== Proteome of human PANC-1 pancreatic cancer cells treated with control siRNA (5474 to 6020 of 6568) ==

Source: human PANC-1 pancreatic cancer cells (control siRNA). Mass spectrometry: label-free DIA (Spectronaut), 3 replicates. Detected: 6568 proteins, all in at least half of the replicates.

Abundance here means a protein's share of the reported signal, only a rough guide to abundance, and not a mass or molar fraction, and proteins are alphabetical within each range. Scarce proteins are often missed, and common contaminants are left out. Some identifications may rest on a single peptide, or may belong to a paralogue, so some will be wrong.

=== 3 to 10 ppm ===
ABCC3 [O15438]; ABCC5 [O15440]; ABHD15 [Q6UXT9]; ABHD17B [Q5VST6]; ABTB2 [Q8N961]; ACOT2 [P49753]; ACSF2 [Q96CM8]; ACTR8 [Q9H981]; ADAMTS15 [Q8TE58]; ADAT2 [Q7Z6V5]; ADPRH [P54922]; AGTPBP1 [Q9UPW5]; AHDC1 [Q5TGY3]; AKAP10 [O43572]; AKAP11 [Q9UKA4]; ALG11 [Q2TAA5]; ALKBH2 [Q6NS38]; AMD1 [P17707].
AMOTL2 [Q9Y2J4]; ANAPC13 [Q9BS18]; ANKRD13A [Q8IZ07]; ANKRD16 [Q6P6B7]; ANKRD39 [Q53RE8]; ANKRD44 [Q8N8A2]; ANKRD52 [Q8NB46]; ANTXR2 [P58335]; AP4S1 [Q9Y587]; APEX2 [Q9UBZ4]; ARHGAP45 [Q92619]; ARHGEF5 [Q12774]; ARID4B [Q4LE39]; ARL13B [Q3SXY8]; ARL15 [Q9NXU5]; ARL5B [Q96KC2]; ARRB2 [P32121]; ARSB [P15848].
AS3MT [Q9HBK9]; ASB3 [Q9Y575]; ASPHD1 [Q5U4P2]; ATG13 [O75143]; ATP2A3 [Q93084]; AUH [Q13825]; B3GNT5 [Q9BYG0]; B3GNT7 [Q8NFL0]; BCL2L2 [Q92843]; BCL7B [Q9BQE9]; BECN1 [Q14457]; BMERB1 [Q96MC5]; BMP2K [Q9NSY1]; BOD1 [Q96IK1]; BORCS8 [Q96FH0]; BPTF [Q12830]; C1orf198 [Q9H425]; C6orf120 [Q7Z4R8].
C6orf47 [O95873]; CARD19 [Q96LW7]; CARNMT1 [Q8N4J0]; CASC3 [O15234]; CASP6 [P55212]; CASTOR2 [A6NHX0]; CAVIN2 [O95810]; CCDC127 [Q96BQ5]; CCDC168 [Q8NDH2]; CCDC91 [Q7Z6B0]; CCNC [P24863]; CCNDBP1 [O95273]; CCP110 [O43303]; CDC25B [P30305]; CDC25C [P30307]; CDC26 [Q8NHZ8]; CDC37L1 [Q7L3B6]; CDC45 [O75419].
CDCA5 [Q96FF9]; CDK17 [Q00537]; CDK5RAP1 [Q96SZ6]; CDKN1B [P46527]; CDR2 [Q01850]; CDYL [Q9Y232]; CEP350 [Q5VT06]; CETN3 [O15182]; CGN [Q9P2M7]; CHCHD4 [Q8N4Q1]; CHMP4C [Q96CF2]; CHPT1 [Q8WUD6]; CHTF8 [P0CG13]; CIB1 [Q99828]; CINP [Q9BW66]; CLK4 [Q9HAZ1]; CMTR2 [Q8IYT2]; CNEP1R1 [Q8N9A8].
CNNM4 [Q6P4Q7]; CNOT7 [Q9UIV1]; COA1 [Q9GZY4]; COL1A1 [P02452]; COQ6 [Q9Y2Z9]; COQ8A [Q8NI60]; COQ9 [O75208]; CORO1A [P31146]; CPA4 [Q9UI42]; CPQ [Q9Y646]; CREG1 [O75629]; CSNK1G2/CSNK1G3 [P78368]; CST3 [P01034]; CTDSP1 [Q9GZU7]; CTNNAL1 [Q9UBT7]; CTU2 [Q2VPK5]; CUEDC2 [Q9H467]; CXXC1 [Q9P0U4].
CYB561D2 [O14569]; CYB5R4 [Q7L1T6]; CYP2S1 [Q96SQ9]; D2HGDH [Q8N465]; DBT [P11182]; DCAKD [Q8WVC6]; DCUN1D3 [Q8IWE4]; DDA1 [Q9BW61]; DDB2 [Q92466]; DDR1 [Q08345]; DEDD/CUEDC1 [O75618]; DGKH [Q86XP1]; DHTKD1 [Q96HY7]; DHX40 [Q8IX18]; DIPK2A [Q8NDZ4]; DIS3L2 [Q8IYB7]; DLG4 [P78352]; DMXL1 [Q9Y485].
DMXL2 [Q8TDJ6]; DNA2 [P51530]; DNAJC14 [Q6Y2X3]; DNAJC19 [Q96DA6]; DNAJC5 [Q9H3Z4]; DNM1 [Q05193]; DOCK11 [Q5JSL3]; DOCK4 [Q8N1I0]; DOCK5 [Q9H7D0]; DOCK9 [Q9BZ29]; DPH3 [Q96FX2]; DPM3 [Q9P2X0]; DSN1 [Q9H410]; DTL [Q9NZJ0]; DYRK1A [Q13627]; E2F4 [Q16254]; EAPP [Q56P03]; EDEM3 [Q9BZQ6].
EDRF1 [Q3B7T1]; EFCAB14 [O75071]; EHMT2 [Q96KQ7]; ELL [P55199]; ENPP1 [P22413]; EPB41L4B [Q9H329]; EPCAM [P16422]; ERCC4 [Q92889]; ERO1B [Q86YB8]; EXOC6B [Q9Y2D4]; F2R [P25116]; FAM107B [Q9H098]; FAM120C [Q9NX05]; FAM169A [Q9Y6X4]; FAM83H [Q6ZRV2]; FAM8A1 [Q9UBU6]; FARP1 [Q9Y4F1]; FAS [P25445].
FBXO28 [Q9NVF7]; FBXO3 [Q9UK99]; FBXO4 [Q9UKT5]; FEZ2 [Q9UHY8]; FGFBP3 [Q8TAT2]; FGFR1OP2 [Q9NVK5]; FIGNL1 [Q6PIW4]; FIRRM [Q9NSG2]; FKRP [Q9H9S5]; FLVCR1 [Q9Y5Y0]; FOCAD [Q5VW36]; FOSL1 [P15407]; FOXA2 [Q9Y261]; FOXO3 [O43524]; FPGT [O14772]; FRMD6 [Q96NE9]; FUCA1 [P04066]; FUCA2 [Q9BTY2].
FYTTD1 [Q96QD9]; FZD2 [Q14332]; GALT [P07902]; GCA [P28676]; GDPGP1 [Q6ZNW5]; GET1 [O00258]; GHDC [Q8N2G8]; GID4 [Q8IVV7]; GIGYF1 [O75420]; GINS1 [Q14691]; GLIPR1 [P48060]; GLT8D1 [Q68CQ7]; GLUL [P15104]; GMEB1 [Q9Y692]; GNG5 [P63218]; GOLGA7 [Q7Z5G4]; GPR180 [Q86V85]; GPR39 [O43194].
GPR89A/GPR89B [B7ZAQ6]; GPX7 [Q96SL4]; GRK4 [P32298]; GTF3C6 [Q969F1]; GTPBP6 [O43824]; GUSB [P08236]; GXYLT1 [Q4G148]; H6PD [O95479]; HAUS1 [Q96CS2]; HAUS2 [Q9NVX0]; HAUS4 [Q9H6D7]; HAUS6 [Q7Z4H7]; HAUS7 [Q99871]; HAX1 [O00165]; HECW2 [Q9P2P5]; HIRIP3 [Q9BW71]; HLA-E [P13747]; HLCS [P50747].
HOMER1 [Q86YM7]; HPS5 [Q9UPZ3]; HTRA1 [Q92743]; ICMT [O60725]; ID1 [P41134]; IFNGR1 [P15260]; IFT22 [Q9H7X7]; IGF2 [P01344]; INIP [Q9NRY2]; INPP5A [Q14642]; INPP5B [P32019]; INTS10 [Q9NVR2]; INTS12 [Q96CB8]; INTS4 [Q96HW7]; INTS9 [Q9NV88]; IP6K1 [Q92551]; ITM2B [Q9Y287]; ITPK1 [Q13572].
ITPKB [P27987]; KBTBD4 [Q9NVX7]; KCTD9 [Q7L273]; KHDC4 [Q7Z7F0]; KIF13B [Q9NQT8]; KIF18B [Q86Y91]; KIF20B [Q96Q89]; KYAT1 [Q16773]; L3MBTL2 [Q969R5]; LHFPL2 [Q6ZUX7]; LIN28B [Q6ZN17]; LIX1L [Q8IVB5]; LMBRD2 [Q68DH5]; LMTK2 [Q8IWU2]; LOXHD1 [Q8IVV2]; LPCAT4 [Q643R3]; LPIN1 [Q14693]; LPIN3 [Q9BQK8].
LRP11 [Q86VZ4]; LRP8 [Q14114]; LRRC8E [Q6NSJ5]; LRRIQ1 [Q96JM4]; LYST [Q99698]; LYZ [P61626]; MACO1 [Q8N5G2]; MAN2A2 [P49641]; MANEA [Q5SRI9]; MAP2K7 [O14733]; MAP7D2 [Q96T17]; MAU2 [Q9Y6X3]; MBOAT2 [Q6ZWT7]; MED22 [Q15528]; MEF2D [Q14814]; MEST [Q5EB52]; MFSD11 [O43934]; MGAT4B [Q9UQ53].
MICALL2 [Q8IY33]; MICU1 [Q9BPX6]; MICU2 [Q8IYU8]; MIS12 [Q9H081]; MKNK1 [Q9BUB5]; MKRN1 [Q9UHC7]; MNAT1 [P51948]; MOB3A [Q96BX8]; MOCS3 [O95396]; MRFAP1 [Q9Y605]; MRPL51 [Q4U2R6]; MRPS18C [Q9Y3D5]; MT-ATP8 [P03928]; MT-CO3 [P00414]; MT-ND3 [P03897]; MTA1 [Q13330]; MTARC1/MTARC2 [Q5VT66]; MTFR1L [Q9H019].
MTMR12 [Q9C0I1]; MTR [Q99707]; MXRA7 [P84157]; MYO19 [Q96H55]; MYRFL [Q96LU7]; NAA38 [Q9BRA0]; NBDY [A0A0U1RRE5]; NBL1 [P41271]; NCOA4 [Q13772]; NDRG1 [Q92597]; NDUFAF5 [Q5TEU4]; NEK6 [Q9HC98]; NEPRO [Q6NW34]; NFATC1 [O95644]; NISCH [Q9Y2I1]; NKTR [P30414]; NR2F2 [P24468]; NSD2 [O96028].
NT5DC2 [Q9H857]; NTAN1 [Q96AB6]; NTAQ1 [Q96HA8]; NTHL1 [P78549]; NTSR1 [P30989]; NUS1 [Q96E22]; OGFR [Q9NZT2]; OIP5 [O43482]; ORC1 [Q13415]; OSBPL2 [Q9H1P3]; OSMR [Q99650]; OSTM1 [Q86WC4]; PARD3 [Q8TEW0]; PARS2 [Q7L3T8]; PCK2 [Q16822]; PCNX3 [Q9H6A9]; PCYOX1L [Q8NBM8]; PDK1 [Q15118].
PDLIM2 [Q96JY6]; PDZD8 [Q8NEN9]; PGAP4 [Q9BRR3]; PGPEP1 [Q9NXJ5]; PHF2 [O75151]; PHYH [O14832]; PI4KA [P42356]; PIAS1 [O75925]; PIGBOS1 [A0A0B4J2F0]; PIGG [Q5H8A4]; PIGX [Q8TBF5]; PIK3CB [P42338]; PIK3R2 [O00459]; PKD2 [Q13563]; PLA2G15 [Q8NCC3]; PLA2G7 [Q13093]; PLEKHA3 [Q9HB20]; PLEKHB2 [Q96CS7].
PLEKHO2 [Q8TD55]; PLPP2 [O43688]; PNMA2 [Q9UL42]; POSTN [Q15063]; PPM1H [Q9ULR3]; PPP1R12C [Q9BZL4]; PPP2R2D [Q66LE6]; PRKAA2 [P54646]; PRKCZ [Q05513]; PRSS3 [P35030]; PSMA8 [Q8TAA3]; PTAR1 [Q7Z6K3]; PTCD1 [O75127]; PTCD2 [Q8WV60]; PTPMT1 [Q8WUK0]; PTPRK [Q15262]; PYGO2 [Q9BRQ0]; PYROXD1 [Q8WU10].
RAB24 [Q969Q5]; RAB3A [P20336]; RAB3B [P20337]; RAB3IP [Q96QF0]; RAD54B [Q9Y620]; RALGAPA1 [Q6GYQ0]; RANGRF [Q9HD47]; RBM44 [Q6ZP01]; RBMXL1 [Q96E39]; RCOR3 [Q9P2K3]; REEP6 [Q96HR9]; RELL1 [Q8IUW5]; RFFL [Q8WZ73]; RFX1 [P22670]; RHOB [P62745]; RNF13 [O43567]; RNF167 [Q9H6Y7]; RNF220 [Q5VTB9].
ROR1 [Q01973]; RTL8C [A6ZKI3]; RUNX2 [Q13950]; S100A8 [P05109]; SACS [Q9NZJ4]; SAMD9 [Q5K651]; SAP30 [O75446]; SCFD2 [Q8WU76]; SCRN2 [Q96FV2]; SDC4 [P31431]; SDK1 [Q7Z5N4]; SDSL [Q96GA7]; SEC11C [Q9BY50]; SELENOF [O60613]; SELENOS [Q9BQE4]; SELENOT [P62341]; SERINC3 [Q13530]; SFT2D1 [Q8WV19].
SFXN4 [Q6P4A7]; SH2D4A [Q9H788]; SIK2 [Q9H0K1]; SIL1 [Q9H173]; SIPA1 [Q96FS4]; SIPA1L3 [O60292]; SIRT3 [Q9NTG7]; SIRT5 [Q9NXA8]; SKA3 [Q8IX90]; SLC12A8 [A0AV02]; SLC19A1 [P41440]; SLC19A2 [O60779]; SLC24A1 [O60721]; SLC25A19 [Q9HC21]; SLC25A28 [Q96A46]; SLC25A32 [Q9H2D1]; SLC26A10P [Q8NG04]; SLC30A9 [Q6PML9].
SLC31A1 [O15431]; SLC33A1 [O00400]; SLC35A1 [P78382]; SLC35B1 [P78383]; SLC36A4 [Q6YBV0]; SLC37A3 [Q8NCC5]; SLC38A9 [Q8NBW4]; SLC39A6 [Q13433]; SLC39A7 [Q92504]; SLC46A1 [Q96NT5]; SLC66A2 [Q8N2U9]; SLC7A6 [Q92536]; SMG5 [Q9UPR3]; SMPD2 [O60906]; SMYD3 [Q9H7B4]; SNCG [O76070]; SNX11 [Q9Y5W9]; SNX14 [Q9Y5W7].
SNX16 [P57768]; SNX24 [Q9Y343]; SOS1 [Q07889]; SOX9 [P48436]; SP1 [P08047]; SPATA20 [Q8TB22]; SPIN1 [Q9Y657]; SPTY2D1 [Q68D10]; SRD5A3 [Q9H8P0]; SREK1IP1 [Q8N9Q2]; SRGAP2 [O75044]; SSH3 [Q8TE77]; SSX2IP [Q9Y2D8]; ST3GAL2 [Q16842]; STK11 [Q15831]; STK32C [Q86UX6]; STRCP1/STRC [A6NGW2]; STX10 [O60499].
STX16 [O14662]; STXBP4 [Q6ZWJ1]; SUSD2 [Q9UGT4]; SUV39H1 [O43463]; TADA3 [O75528]; TAF5 [Q15542]; TAPT1 [Q6NXT6]; TASOR [Q9UK61]; TBC1D10B [Q4KMP7]; TBC1D25 [Q3MII6]; TBC1D4/TBC1D1 [O60343]; TBCEL [Q5QJ74]; TCEAL1 [Q15170]; TCF12 [Q99081]; TCTN3 [Q6NUS6]; TDG [Q13569]; TDRD7 [Q8NHU6]; TEX30 [Q5JUR7].
TFDP1 [Q14186]; TFE3 [P19532]; TGFB1I1 [O43294]; TGFBR2 [P37173]; THAP11 [Q96EK4]; THAP12 [O43422]; THSD4 [Q6ZMP0]; THY1 [P04216]; TIMP3 [P35625]; TLN2 [Q9Y4G6]; TM7SF2 [O76062]; TM7SF3 [Q9NS93]; TMBIM1 [Q969X1]; TMEM120A [Q9BXJ8]; TMEM135 [Q86UB9]; TMEM237 [Q96Q45]; TMEM41A [Q96HV5]; TNFRSF12A [Q9NP84].
TNFRSF1B [P20333]; TONSL [Q96HA7]; TOP3B [O95985]; TPRN [Q4KMQ1]; TRADD [Q15628]; TRAPPC10 [P48553]; TRAPPC6B [Q86SZ2]; TRIM27 [P14373]; TRIM32 [Q13049]; TRIM38 [O00635]; TRIM59 [Q8IWR1]; TRIM65 [Q6PJ69]; TRIM68 [Q6AZZ1]; TRIOBP [Q9H2D6]; TRMU [O75648]; TSEN15 [Q8WW01]; TSEN2 [Q8NCE0]; TSPAN6 [O43657].
TTC19 [Q6DKK2]; TTF2 [Q9UNY4]; TTI2 [Q6NXR4]; TTPAL [Q9BTX7]; TWSG1 [Q9GZX9]; TYW3 [Q6IPR3]; UBAP1 [Q9NZ09]; UBE2J1 [Q9Y385]; UBE2L6 [O14933]; UBP1 [Q9NZI7]; UGGT2 [Q9NYU1]; UQCC5 [Q8WVI0]; UQCR10 [Q9UDW1]; USP33 [Q8TEY7]; USP9Y [O00507]; VHL [P40337]; VPS13A [Q96RL7]; VPS37A [Q8NEZ2].
WBP4 [O75554]; WDR53 [Q7Z5U6]; WDR88 [Q6ZMY6]; WDR89 [Q96FK6]; WEE1 [P30291]; XPR1 [Q9UBH6]; XYLB [O75191]; YBX2 [Q9Y2T7]; YOD1 [Q5VVQ6]; ZBTB7B [O15156]; ZC2HC1A [Q96GY0]; ZDHHC3 [Q9NYG2]; ZDHHC4 [Q9NPG8]; ZFAND3 [Q9H8U3]; ZFAND5 [O76080]; ZFP36 [P26651]; ZFY/ZFX [P08048]; ZFYVE21 [Q9BQ24].
ZMIZ2 [Q8NF64]; ZMYM1 [Q5SVZ6]; ZNF195 [O14628]; ZNF444 [Q8N0Y2]; ZNF451 [Q9Y4E5]; ZNF687 [Q8N1G0]; ZSWIM8 [A7E2V4].